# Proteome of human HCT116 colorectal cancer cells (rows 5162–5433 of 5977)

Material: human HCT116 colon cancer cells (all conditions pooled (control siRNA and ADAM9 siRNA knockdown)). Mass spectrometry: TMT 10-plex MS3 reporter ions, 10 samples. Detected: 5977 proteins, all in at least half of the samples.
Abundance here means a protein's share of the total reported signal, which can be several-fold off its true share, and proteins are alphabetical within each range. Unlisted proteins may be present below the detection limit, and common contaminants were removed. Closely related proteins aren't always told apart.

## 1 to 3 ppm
- ABCA2 (ATP-binding cassette sub-family A member 2)
- ABI2 (Abl interactor 2)
- ABL2 (Tyrosine-protein kinase ABL2)
- ADAT2 (tRNA-specific adenosine deaminase 2)
- ADGRG6 (Adhesion G-protein coupled receptor G6)
- AGAP1 (Arf-GAP with GTPase, ANK repeat and PH domain-containing protein 1)
- AHDC1 (Transcription factor Gibbin)
- ALAS1 (5-aminolevulinate synthase, non-specific, mitochondrial)
- ALDH3B1 (Aldehyde dehydrogenase family 3 member B1)
- ALG9 (Alpha-1,2-mannosyltransferase ALG9)
- ALKBH2 (DNA oxidative demethylase ALKBH2)
- AMFR (E3 ubiquitin-protein ligase AMFR)
- ANAPC2 (Anaphase-promoting complex subunit 2)
- ANGEL1 (Protein angel homolog 1)
- ANKRD50 (Ankyrin repeat domain-containing protein 50)
- ANKRD52 (Serine/threonine-protein phosphatase 6 regulatory ankyrin repeat subunit C)
- ANKS1A (Ankyrin repeat and SAM domain-containing protein 1A)
- APOBEC3C (DNA dC->dU-editing enzyme APOBEC-3C)
- ARHGEF10L (Rho guanine nucleotide exchange factor 10-like protein)
- ARHGEF3 (Rho guanine nucleotide exchange factor 3)
- ARID1B (AT-rich interactive domain-containing protein 1B)
- ARMC9 (LisH domain-containing protein ARMC9)
- ATAT1 (Alpha-tubulin N-acetyltransferase 1)
- ATN1 (Atrophin-1)
- AURKA (Aurora kinase A)
- B3GLCT (Beta-1,3-glucosyltransferase)
- BLTP3B (Bridge-like lipid transfer protein family member 3B)
- BRD1 (Bromodomain-containing protein 1)
- C1orf50 (Uncharacterized protein C1orf50)
- CADM4 (Cell adhesion molecule 4)
- CAMSAP1 (Calmodulin-regulated spectrin-associated protein 1)
- CARD19 (Caspase recruitment domain-containing protein 19)
- CASC3 (Protein CASC3)
- CBLL1 (E3 ubiquitin-protein ligase Hakai)
- CCDC117 (Coiled-coil domain-containing protein 117)
- CCDC71L (Coiled-coil domain-containing protein 71L)
- CCDC85C (Coiled-coil domain-containing protein 85C)
- CCNA2 (Cyclin-A2)
- CCNL1 (Cyclin-L1)
- CD63 (CD63 antigen)
- CDC7 (Cell division cycle 7-related protein kinase)
- CDK19 (Cyclin-dependent kinase 19)
- CEP290 (Centrosomal protein of 290 kDa)
- CIZ1 (Cip1-interacting zinc finger protein)
- CLCC1 (Chloride channel CLIC-like protein 1)
- CLCN7 (H(+)/Cl(-) exchange transporter 7)
- CLK2 (Dual specificity protein kinase CLK2)
- CMTM7 (CKLF-like MARVEL transmembrane domain-containing protein 7)
- CMTR2 (Cap-specific mRNA (nucleoside-2'-O-)-methyltransferase 2)
- CNOT8 (CCR4-NOT transcription complex subunit 8)
- COL12A1 (Collagen alpha-1(XII) chain)
- COQ8B (Atypical kinase COQ8B, mitochondrial)
- CORO1A (Coronin-1A)
- CPNE8 (Copine-8)
- CPPED1 (Serine/threonine-protein phosphatase CPPED1)
- CWC25 (Pre-mRNA-splicing factor CWC25 homolog)
- DAGLB (Diacylglycerol lipase-beta)
- DCAF6 (DDB1- and CUL4-associated factor 6)
- DCP2 (m7GpppN-mRNA hydrolase)
- DENND5A/DENND5B (DENN domain-containing protein 5A)
- DENND6A (Protein DENND6A)
- DHX40 (Probable ATP-dependent RNA helicase DHX40)
- DLG3 (Disks large homolog 3)
- DLG5 (Disks large homolog 5)
- DNAJC30 (DnaJ homolog subfamily C member 30, mitochondrial)
- DNMT3A (DNA (cytosine-5)-methyltransferase 3A)
- DSN1 (Kinetochore-associated protein DSN1 homolog)
- EMC3 (ER membrane protein complex subunit 3)
- ENPP5 (Ectonucleotide pyrophosphatase/phosphodiesterase family member 5)
- ERO1B (ERO1-like protein beta)
- ESRP2 (Epithelial splicing regulatory protein 2)
- EVA1B (Protein eva-1 homolog B)
- EVI5L (EVI5-like protein)
- FAM171A2 (Protein FAM171A2)
- FAM241B (Protein FAM241B)
- FAM83B (Protein FAM83B)
- FAM83G (Protein FAM83G)
- FANCA (Fanconi anemia group A protein)
- FANCL (E3 ubiquitin-protein ligase FANCL)
- FBXL20 (F-box/LRR-repeat protein 20)
- FBXO28 (F-box only protein 28)
- FKBPL (FK506-binding protein-like)
- FOXJ3 (Forkhead box protein J3)
- FRK (Tyrosine-protein kinase FRK)
- FRMD5 (FERM domain-containing protein 5)
- FUNDC2 (FUN14 domain-containing protein 2)
- GBA2 (Non-lysosomal glucosylceramidase)
- GIT2 (ARF GTPase-activating protein GIT2)
- GLB1L2 (Beta-galactosidase-1-like protein 2)
- GMIP (GEM-interacting protein)
- GPAM (Glycerol-3-phosphate acyltransferase 1, mitochondrial)
- GPAT4 (Glycerol-3-phosphate acyltransferase 4)
- GRB7 (Growth factor receptor-bound protein 7)
- GSKIP (GSK3B-interacting protein)
- HAGH (Hydroxyacylglutathione hydrolase, mitochondrial)
- HEATR5B (HEAT repeat-containing protein 5B)
- HINT3 (Adenosine 5'-monophosphoramidase HINT3)
- HMG20B (SWI/SNF-related matrix-associated actin-dependent regulator of chromatin subfamily E member 1-related)
- HMMR (Hyaluronan mediated motility receptor)
- HOMER1 (Homer protein homolog 1)
- ID1 (DNA-binding protein inhibitor ID-1)
- IFT122 (Intraflagellar transport protein 122 homolog)
- INPP4B (Inositol polyphosphate 4-phosphatase type II)
- INTS2 (Integrator complex subunit 2)
- IQSEC1 (IQ motif and SEC7 domain-containing protein 1)
- IQSEC2 (IQ motif and SEC7 domain-containing protein 2)
- IRAK1 (Interleukin-1 receptor-associated kinase 1)
- ITPKC (Inositol-trisphosphate 3-kinase C)
- JARID2 (Protein Jumonji)
- JPH1 (Junctophilin-1)
- KANSL1 (KAT8 regulatory NSL complex subunit 1)
- KBTBD11 (Kelch repeat and BTB domain-containing protein 11)
- KCTD10 (BTB/POZ domain-containing adapter for CUL3-mediated RhoA degradation protein 3)
- KIAA0319L (Dyslexia-associated protein KIAA0319-like protein)
- KIAA0930 (Uncharacterized protein KIAA0930)
- KLF16 (Krueppel-like factor 16)
- KLHL18 (Kelch-like protein 18)
- LAMTOR5 (Ragulator complex protein LAMTOR5)
- LCP1 (Plastin-2)
- LDAF1 (Lipid droplet assembly factor 1)
- LRRC20 (Leucine-rich repeat-containing protein 20)
- LTBP3 (Latent-transforming growth factor beta-binding protein 3)
- LTBR (Tumor necrosis factor receptor superfamily member 3)
- MADD (MAP kinase-activating death domain protein)
- MAP3K11 (Mitogen-activated protein kinase kinase kinase 11)
- MAPK13 (Mitogen-activated protein kinase 13)
- MAST2 (Microtubule-associated serine/threonine-protein kinase 2)
- MAU2 (MAU2 chromatid cohesion factor homolog)
- MED27 (Mediator of RNA polymerase II transcription subunit 27)
- MED30 (Mediator of RNA polymerase II transcription subunit 30)
- MED7 (Mediator of RNA polymerase II transcription subunit 7)
- MFSD5 (Molybdate-anion transporter)
- MIDEAS (Mitotic deacetylase-associated SANT domain protein)
- MLF2 (Myeloid leukemia factor 2)
- MPC2 (Mitochondrial pyruvate carrier 2)
- MRNIP (MRN complex-interacting protein)
- MRPL34 (Large ribosomal subunit protein bL34m)
- MSRB2 (Methionine-R-sulfoxide reductase B2, mitochondrial)
- MT-ND5 (NADH-ubiquinone oxidoreductase chain 5)
- MTMR3 (Phosphatidylinositol-3,5-bisphosphate 3-phosphatase MTMR3)
- MUL1 (Mitochondrial ubiquitin ligase activator of NFKB 1)
- MUS81 (Structure-specific endonuclease subunit MUS81)
- MYO19 (Unconventional myosin-XIX)
- NBEA (Neurobeachin)
- NCAPH2 (Condensin-2 complex subunit H2)
- ND1 (NADH-ubiquinone oxidoreductase chain 1)
- NDE1 (Nuclear distribution protein nudE homolog 1)
- NF2 (Merlin)
- NISCH (Nischarin)
- NOTCH1 (Neurogenic locus notch homolog protein 1)
- NR2C2 (Nuclear receptor subfamily 2 group C member 2)
- NR3C1 (Glucocorticoid receptor)
- NRBF2 (Nuclear receptor-binding factor 2)
- NRDE2 (Nuclear exosome regulator NRDE2)
- NSL1 (Kinetochore-associated protein NSL1 homolog)
- NTHL1 (Endonuclease III-like protein 1)
- ORAI1 (Calcium release-activated calcium channel protein 1)
- ORC1 (Origin recognition complex subunit 1)
- PARVB (Beta-parvin)
- PBX2 (Pre-B-cell leukemia transcription factor 2)
- PCIF1 (mRNA (2'-O-methyladenosine-N(6)-)-methyltransferase)
- PDK3 ([Pyruvate dehydrogenase (acetyl-transferring)] kinase isozyme 3, mitochondrial)
- PDSS2 (All trans-polyprenyl-diphosphate synthase PDSS2)
- PHLDA3 (Pleckstrin homology-like domain family A member 3)
- PHLDB3 (Pleckstrin homology-like domain family B member 3)
- PIGG (GPI ethanolamine phosphate transferase 2, catalytic subunit)
- PIK3CB (Phosphatidylinositol 4,5-bisphosphate 3-kinase catalytic subunit beta isoform)
- PIK3R1 (Phosphatidylinositol 3-kinase regulatory subunit alpha)
- PKP4 (Plakophilin-4)
- PLCD3 (1-phosphatidylinositol 4,5-bisphosphate phosphodiesterase delta-3)
- PLEKHA5 (Pleckstrin homology domain-containing family A member 5)
- PLEKHG3 (Pleckstrin homology domain-containing family G member 3)
- PLIN2 (Perilipin-2)
- PNKD (Probable thioesterase PNKD)
- POGLUT1 (Protein O-glucosyltransferase 1)
- POLA2 (DNA polymerase alpha subunit B)
- POLL (DNA polymerase lambda)
- PRDM10 (PR domain zinc finger protein 10)
- PRICKLE3 (Prickle planar cell polarity protein 3)
- PRMT6 (Protein arginine N-methyltransferase 6)
- PRMT9 (Protein arginine N-methyltransferase 9)
- PROM1 (Prominin-1)
- PSEN1 (Presenilin-1)
- PTGR3 (Prostaglandin reductase 3)
- PTPDC1 (Protein tyrosine phosphatase domain-containing protein 1)
- PTPRJ (Receptor-type tyrosine-protein phosphatase eta)
- PUSL1 (tRNA pseudouridine synthase-like 1)
- R3HDM1 (R3H domain-containing protein 1)
- RAB43 (Ras-related protein Rab-43)
- RALGPS2/RALGPS1 (Ras-specific guanine nucleotide-releasing factor RalGPS2)
- RAPGEF2 (Rap guanine nucleotide exchange factor 2)
- RAPGEF6 (Rap guanine nucleotide exchange factor 6)
- RASAL1 (RasGAP-activating-like protein 1)
- RB1CC1 (RB1-inducible coiled-coil protein 1)
- REEP4 (Receptor expression-enhancing protein 4)
- RELL1 (RELT-like protein 1)
- RFX5 (DNA-binding protein RFX5)
- RHBDD2 (Rhomboid domain-containing protein 2)
- RIMOC1 (RAB7A-interacting MON1-CCZ1 complex subunit 1)
- RINL (Ras and Rab interactor-like protein)
- RNF123 (E3 ubiquitin-protein ligase RNF123)
- RPP25L (Ribonuclease P protein subunit p25-like protein)
- RSBN1 (Lysine-specific demethylase 9)
- SAFB2 (Scaffold attachment factor B2)
- SAV1 (Protein salvador homolog 1)
- SEPTIN3 (Neuronal-specific septin-3)
- SH3BP4 (SH3 domain-binding protein 4)
- SLC15A4 (Solute carrier family 15 member 4)
- SLC20A2 (Sodium-dependent phosphate transporter 2)
- SLC27A1 (Long-chain fatty acid transport protein 1)
- SLC30A7 (Zinc transporter 7)
- SLC44A1 (Choline transporter-like protein 1)
- SNX24 (Sorting nexin-24)
- SPRYD3 (SPRY domain-containing protein 3)
- SSBP3 (Single-stranded DNA-binding protein 3)
- STXBP4 (Syntaxin-binding protein 4)
- SYNJ2 (Synaptojanin-2)
- SYTL1 (Synaptotagmin-like protein 1)
- TACC3 (Transforming acidic coiled-coil-containing protein 3)
- TAF3 (Transcription initiation factor TFIID subunit 3)
- TAF5L (TAF5-like RNA polymerase II p300/CBP-associated factor-associated factor 65 kDa subunit 5L)
- TAF6L (TAF6-like RNA polymerase II p300/CBP-associated factor-associated factor 65 kDa subunit 6L)
- TBP/TBPL2 (TATA-box-binding protein)
- TCEAL4 (Transcription elongation factor A protein-like 4)
- TCF12 (Transcription factor 12)
- TDRKH (Tudor and KH domain-containing protein)
- TECPR1 (Tectonin beta-propeller repeat-containing protein 1)
- TEDC2 (Tubulin epsilon and delta complex protein 2)
- THAP12 (52 kDa repressor of the inhibitor of the protein kinase)
- TIMMDC1 (Complex I assembly factor TIMMDC1, mitochondrial)
- TLCD4 (TLC domain-containing protein 4)
- TMEM161A (Transmembrane protein 161A)
- TMEM179B (Transmembrane protein 179B)
- TMT1A (Thiol S-methyltransferase TMT1A)
- TNFAIP2 (Tumor necrosis factor alpha-induced protein 2)
- TOMM7 (Mitochondrial import receptor subunit TOM7 homolog)
- TOR4A (Torsin-4A)
- TPBG (Trophoblast glycoprotein)
- TRAF7 (E3 ubiquitin-protein ligase TRAF7)
- TRAPPC12 (Trafficking protein particle complex subunit 12)
- TRAPPC4 (Trafficking protein particle complex subunit 4)
- TRIM11 (E3 ubiquitin-protein ligase TRIM11)
- TRIM13 (E3 ubiquitin-protein ligase TRIM13)
- TRIM24 (Transcription intermediary factor 1-alpha)
- TRIM36 (E3 ubiquitin-protein ligase TRIM36)
- TRMT10A (tRNA methyltransferase 10 homolog A)
- TRUB2 (Pseudouridylate synthase TRUB2, mitochondrial)
- TSPAN14 (Tetraspanin-14)
- TSPYL1 (Testis-specific Y-encoded-like protein 1)
- TSR3 (18S rRNA aminocarboxypropyltransferase)
- TTC7B (Tetratricopeptide repeat protein 7B)
- TUBGCP4 (Gamma-tubulin complex component 4)
- TWNK (Twinkle mtDNA helicase)
- TXNRD2 (Thioredoxin reductase 2, mitochondrial)
- UBE2G2 (Ubiquitin-conjugating enzyme E2 G2)
- UBE2J1 (Ubiquitin-conjugating enzyme E2 J1)
- UBE3B (Ubiquitin-protein ligase E3B)
- UBN2 (Ubinuclein-2)
- UBR3 (E3 ubiquitin-protein ligase UBR3)
- VAMP8 (Vesicle-associated membrane protein 8)
- VPS13B (Intermembrane lipid transfer protein VPS13B)
- VPS26B (Vacuolar protein sorting-associated protein 26B)
- VTI1B (Vesicle transport through interaction with t-SNAREs homolog 1B)
- ZBED1 (E3 SUMO-protein ligase ZBED1)
- ZBTB17 (Zinc finger and BTB domain-containing protein 17)
- ZBTB43 (Zinc finger and BTB domain-containing protein 43)
- ZC3H7A (Zinc finger CCCH domain-containing protein 7A)
- ZDHHC6 (Palmitoyltransferase ZDHHC6)
- ZHX1 (Zinc fingers and homeoboxes protein 1)
- ZNF121 (Zinc finger protein 121)
- ZNF512B (Zinc finger protein 512B)
- ZNHIT2 (Zinc finger HIT domain-containing protein 2)